# Pseudomonas phage phiKZ PHIKZ260 (Q8SCQ2)

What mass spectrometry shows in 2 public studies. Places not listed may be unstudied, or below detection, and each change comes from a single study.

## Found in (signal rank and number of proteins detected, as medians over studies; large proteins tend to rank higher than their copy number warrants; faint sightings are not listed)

- cultured cells (Pseudomonas aeruginosa with Pseudomonas phage phiKZ)	#950 of 3000 (2 studies, 550 to 1300)

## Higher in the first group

- phiKZ infection (5 min) vs uninfected, without Juk — Pseudomonas aeruginosa cells grown in culture — 4.8× (n=3)

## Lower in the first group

- Juk-expressing vs Juk-lacking cells, both infected with phiKZ for 5 min — Pseudomonas aeruginosa cells grown in culture — 2.4× (n=3)